TCDM_00707 – Lanosterol 14-alpha-demethylase, Trypanosoma cruzi

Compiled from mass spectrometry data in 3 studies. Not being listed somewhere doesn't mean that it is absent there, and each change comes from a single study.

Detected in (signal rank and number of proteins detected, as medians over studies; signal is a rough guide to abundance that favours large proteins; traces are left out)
• cultured cells | rank 300 of 3200 (3 studies, 81 to 780)
• cultured cells (Trypanosoma cruzi with Rattus norvegicus) | rank 920 of 3100 (1 study)
• cultured cells | rank 930 of 1900 (1 study)

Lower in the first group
• Trypanosoma cruzi Sylvio X10 metacyclic trypomastigotes purified from culture vs Trypanosoma cruzi Sylvio X10 epimastigotes from axenic culture | metacyclic trypomastigotes vs epimastigotes | 2.7-fold (n=4)
• Trypanosoma cruzi Sylvio X10 amastigotes purified from infected H9-C2 cardiomyocyte cultures vs Trypanosoma cruzi Sylvio X10 epimastigotes from axenic culture | amastigotes vs epimastigotes | 2.8-fold (n=4)
• Trypanosoma cruzi Sylvio X10 cell culture-derived trypomastigotes from infected H9-C2 cardiomyocyte cultures vs Trypanosoma cruzi Sylvio X10 epimastigotes from axenic culture | cell-derived trypomastigotes vs epimastigotes | 1.5-fold (n=4)